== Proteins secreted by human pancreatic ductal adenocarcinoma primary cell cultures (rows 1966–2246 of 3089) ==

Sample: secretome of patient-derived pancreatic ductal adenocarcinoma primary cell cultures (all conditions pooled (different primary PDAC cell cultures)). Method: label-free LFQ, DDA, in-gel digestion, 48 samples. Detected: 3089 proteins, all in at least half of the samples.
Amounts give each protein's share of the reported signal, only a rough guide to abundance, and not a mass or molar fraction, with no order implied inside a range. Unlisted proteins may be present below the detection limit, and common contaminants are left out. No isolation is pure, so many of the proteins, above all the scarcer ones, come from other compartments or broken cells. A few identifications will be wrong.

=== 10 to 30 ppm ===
ACAT1: known location: mitochondrion; CMC4: known location: mitochondrion; DDX42: known location: cytoplasm and nucleus; DPF2: known location: nucleus and cytoplasm; ESF1: known location: nucleus and nucleolus; FBP1; FLYWCH2; FRAS1: known location: cell membrane; ITGAV: known location: cell membrane and cell junction; MFAP1: known location: nucleus; MLEC: known location: endoplasmic reticulum; MPRIP: known location: cytoplasm and cytoskeleton; SEC61B: known location: endoplasmic reticulum; SMU1: known location: cytoplasm and nucleus; SRSF7: known location: nucleus and cytoplasm; SWAP70: known location: cytoplasm and cell membrane; TNFAIP2; TRAPPC3: known location: Golgi and endoplasmic reticulum.

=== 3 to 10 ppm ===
ABRAXAS2: known location: cytoplasm and nucleus; ACOT13: known location: cytoplasm and cytosol; ADD3: known location: cytoplasm and cytoskeleton; AGO2/AGO1: known location: cytoplasm and p-body; AHCYL2: known location: cytoplasm and microsome; AIDA; AKAP13: known location: cytoplasm and cytosol; AKAP8L: known location: nucleus and pml body; ANKFY1: known location: cytoplasm and endosome membrane; ANLN: known location: nucleus and cytoplasm; ANXA6: known location: cytoplasm and melanosome; AOC1: known location: secreted and extracellular space; ARIH1: known location: cytoplasm and nucleus; ATP6V1F: known location: cytoplasmic vesicle and secretory vesicle; B3GNT2: known location: Golgi; BACC1: known location: nucleus; BAG5; BAG6: known location: cytoplasm and cytosol.
BAIAP2L1: known location: cytoplasm and cytoskeleton; BCR: known location: postsynaptic density and cell projection; BICD2: known location: Golgi and cytoplasm; BPTF: known location: cytoplasm and nucleus; BRIX1: known location: nucleus and nucleolus; C12orf57: known location: cytoplasm; CCDC12; CCDC50: known location: cytoplasm; CD151: known location: cell membrane; CDC42EP4: known location: endomembrane system and cytoplasm; CDCP1: known location: cell membrane and secreted; CDH3: known location: cell membrane; CFAP298: known location: cytoplasm and cytoskeleton; CHCHD4: known location: mitochondrion; CHMP2B: known location: cytoplasm and cytosol; CKAP4: known location: endoplasmic reticulum and cell membrane; CLASP1: known location: cytoplasm and cytoskeleton; CLINT1: known location: cytoplasm and perinuclear region.
CMAS: known location: nucleus; CMC1: known location: mitochondrion; COA7: known location: mitochondrion; COL1A1: known location: secreted and extracellular space; COL4A1: known location: secreted and extracellular space; COPS7A: known location: cytoplasm and nucleus; COX4I1: known location: mitochondrion; CRTAP: known location: secreted and extracellular space; CRYBG1; CSNK2A1/CSNK2A3: known location: nucleus; CSNK2B: known location: nucleus; CUL2: known location: nucleus; CYB5R3: known location: endoplasmic reticulum and mitochondrion; CYFIP1: known location: cytoplasm and perinuclear region; DBR1: known location: nucleus; DCBLD1: known location: membrane; DCTN3: known location: cytoplasm and cytoskeleton; DDX23: known location: nucleus and chromosome.
DDX39A: known location: nucleus and cytoplasm; DERA: known location: cytoplasm and cytoplasmic granule; DHX36: known location: nucleus and cytoplasm; DHX38: known location: nucleus; DIABLO: known location: mitochondrion and cytoplasm; DLGAP4: known location: membrane; DMBT1: known location: secreted; DNAJB1: known location: cytoplasm and nucleus; DNAJC10: known location: endoplasmic reticulum; DNPH1: known location: cytoplasm and nucleus; DRAP1: known location: nucleus; DSC2: known location: cell membrane and cell junction; DST: known location: cytoplasm and cytoskeleton; DYNC1I1: known location: cytoplasm and chromosome; DYNC1LI1: known location: cytoplasm and chromosome; DYNLT1: known location: Golgi and cytoplasm; EEF1A2: known location: endoplasmic reticulum; EHD4: known location: early endosome membrane and recycling endosome membrane.
EIF1AD: known location: nucleus; EIF2B3: known location: cytoplasm and cytosol; EIF2B5: known location: cytoplasm and cytosol; ENDOD1: known location: secreted; ENY2: known location: nucleus and nucleoplasm; EPS8: known location: cytoplasm and cell cortex; EPS8L2: known location: cytoplasm and cell projection; ETFA: known location: mitochondrion; EXOSC2: known location: cytoplasm and nucleus; EXOSC8: known location: cytoplasm and nucleus; FBXO2: known location: cytoplasm and microsome membrane; FERMT2: known location: cytoplasm and cell cortex; FHL3: known location: nucleus and cytoplasm; FIP1L1: known location: nucleus; FKBP14: known location: endoplasmic reticulum; FN3KRP; GABARAPL2: known location: cytoplasmic vesicle and autophagosome; GALE.
GAN: known location: cytoplasm and cytoskeleton; GAS6: known location: secreted; GCHFR: known location: nucleus and cytoplasm; GEMIN5: known location: nucleus and nucleoplasm; GMPPB: known location: cytoplasm; GOLGA5: known location: Golgi; GYS1; H2BC21/H2BC3/H2BC17/…: known location: nucleus and chromosome; HOXA7: known location: nucleus; HSD17B10: known location: mitochondrion; ICAM1: known location: membrane; ICOSLG: known location: cell membrane; IDH3A: known location: mitochondrion; IFI30: known location: secreted and lysosome; IGBP1: known location: cytoplasm; IGSF22; IGSF8: known location: cell membrane; IL1R1: known location: membrane and cell membrane.
IL1RAP: known location: cell membrane and secreted; IMMT: known location: mitochondrion; IRF6: known location: nucleus and cytoplasm; ISOC2: known location: cytoplasm and nucleus; IWS1: known location: nucleus; KIAA0319L: known location: cytoplasmic granule membrane and Golgi; KLC2: known location: cytoplasm and cytoskeleton; KLK8: known location: secreted and cytoplasm; KRAS: known location: cell membrane and endomembrane system; LAMTOR2: known location: late endosome membrane and lysosome; LBR: known location: nucleus and endoplasmic reticulum; LCMT1; LCP1: known location: cytoplasm and cytoskeleton; LEMD3: known location: nucleus; LRPPRC: known location: mitochondrion and nucleus; LSM14A: known location: cytoplasm and p-body; LSM6: known location: cytoplasm and nucleus; LTBP4: known location: secreted and extracellular space.
MAN1A1: known location: Golgi; MAP1LC3B/MAP1LC3B2: known location: cytoplasmic vesicle and autophagosome membrane; MAP2K2: known location: cytoplasm and membrane; MAP7D1: known location: cytoplasm and cytoskeleton; MAPK14: known location: cytoplasm and nucleus; MBNL1/MBNL2: known location: nucleus and cytoplasm; MCM7: known location: nucleus and chromosome; MEGF8: known location: membrane; MGP: known location: secreted; MMP14: known location: cell membrane and melanosome; MMUT: known location: mitochondrion and cytoplasm; MPHOSPH10: known location: nucleus and nucleolus; MPST: known location: cytoplasm and mitochondrion; MTA2: known location: nucleus; MTRES1: known location: mitochondrion; MYH14; MYH3: known location: cytoplasm and myofibril; NCBP1: known location: nucleus and cytoplasm.
NDUFA8: known location: mitochondrion; NDUFAF2: known location: mitochondrion; NEK9: known location: cytoplasm and nucleus; NFU1: known location: mitochondrion and cytoplasm; NHLRC2: known location: cytoplasm and cytosol; NLE1: known location: nucleus and nucleolus; NMT2: known location: cytoplasm and membrane; NOL3: known location: nucleus and nucleolus; NOP10: known location: nucleus and nucleolus; NR2C2AP: known location: nucleus; NSUN2: known location: nucleus and nucleolus; NT5C: known location: cytoplasm; NUDT15; NUP37: known location: chromosome and centromere; NUP50: known location: nucleus and nuclear pore complex; OPA1: known location: mitochondrion; OR3A3/OR3A2: known location: cell membrane; OSGEP: known location: cytoplasm and nucleus.
OXSR1: known location: cytoplasm; PAK1: known location: cytoplasm and cell junction; PGC: known location: secreted; PLCD1; PLXNA1: known location: cell membrane; PML: known location: nucleus and nucleoplasm; POLR1G: known location: nucleus and nucleolus; POLR2E: known location: nucleus and nucleolus; POLR2G: known location: nucleus; PPCS; PPM1B: known location: cytoplasm and cytosol; PPP1R8: known location: nucleus and cytoplasm; PPP2R5D: known location: cytoplasm and nucleus; PRKACA: known location: cytoplasm and cell membrane; PSMB10: known location: cytoplasm and nucleus; PSME3IP1: known location: nucleus; PTK2: known location: cell junction and focal adhesion; PTPRM: known location: cell membrane.
PTTG1IP: known location: membrane and cytoplasm; PUS7: known location: nucleus; QPCT: known location: secreted; RAB11FIP1: known location: recycling endosome and cytoplasmic vesicle; RAB21: known location: endoplasmic reticulum and Golgi; RABGAP1: known location: cytoplasm and cytosol; RABGGTA; RACGAP1: known location: nucleus and cytoplasm; RAP1GDS1: known location: cytoplasm and cytosol; RARRES1: known location: membrane and secreted; RFC1: known location: nucleus; RGS10: known location: cytoplasm and cytosol; RIF1: known location: nucleus and chromosome; RMDN1: known location: cytoplasm and cytoskeleton; RMDN3: known location: mitochondrion and cytoplasm; RNASE1: known location: secreted; RNF114: known location: cytoplasm and nucleus; RNF214.
RNMT: known location: nucleus; RPAP3; RRP15; RSF1: known location: nucleus; SAMD9: known location: cytoplasm; SAP18: known location: nucleus and cytoplasm; SCAF4: known location: nucleus; SCRIB: known location: cell membrane and cell junction; SEC16A: known location: endoplasmic reticulum and Golgi; SEC23IP: known location: cytoplasmic vesicle and copii-coated vesicle membrane; SEPHS2; SEPTIN5: known location: cytoplasm and cytoskeleton; SERPINA5: known location: secreted and extracellular space; SERPINI1: known location: secreted and cytoplasmic vesicle; SH3BGRL2: known location: nucleus; SI: known location: apical cell membrane; SIL1: known location: endoplasmic reticulum; SLC16A1: known location: cell membrane and basolateral cell membrane.
SLC16A3: known location: cell membrane and basolateral cell membrane; SLMAP: known location: cell membrane and sarcolemma; SLTM: known location: nucleus; SMARCA4: known location: nucleus; SMARCC1: known location: nucleus and cytoplasm; SMC3: known location: nucleus and chromosome; SMOC1: known location: secreted and extracellular space; SNAP23: known location: cell membrane and synapse; SNRNP40: known location: nucleus; SNX9: known location: cytoplasmic vesicle membrane and cell membrane; SPR: known location: cytoplasm; SRPX2: known location: secreted and cytoplasm; SRRM1: known location: nucleus; SRSF4: known location: nucleus; STC2: known location: secreted; STK26: known location: cytoplasm and Golgi; STX4: known location: cell membrane and cell projection; SUSD2: known location: cell membrane.
SYAP1: known location: cytoplasm and perinuclear region; TACC2: known location: cytoplasm and nucleus; TACC3: known location: cytoplasm and cytoskeleton; THSD4: known location: secreted and extracellular space; TNC: known location: secreted and extracellular space; TOLLIP: known location: cytoplasm and endosome; TOR1B: known location: endoplasmic reticulum and nucleus; TRMT112: known location: nucleus and nucleoplasm; TSG101: known location: cytoplasm and early endosome membrane; UBA5: known location: cytoplasm and nucleus; UBE2B: known location: cell membrane and nucleus; UBE2D1/UBE2D4: known location: cytoplasm; UBE2R2; UBE3A: known location: cytoplasm and nucleus; UBR7; UNC45A: known location: cytoplasm and perinuclear region; USP10: known location: cytoplasm and nucleus; USP9X: known location: cytoplasm and cytosol.
VASN: known location: membrane and secreted; WASF2: known location: cytoplasm and cytoskeleton; WDR13: known location: nucleus; WTAP: known location: nucleus and nucleoplasm; XPO7: known location: cytoplasm and nucleus; YKT6: known location: cytoplasm and cytosol; YME1L1: known location: mitochondrion; YTHDF2: known location: cytoplasm and cytosol; YTHDF3: known location: cytoplasm and cytosol; ZC3H13: known location: nucleus and nucleoplasm; ZC3H18: known location: nucleus.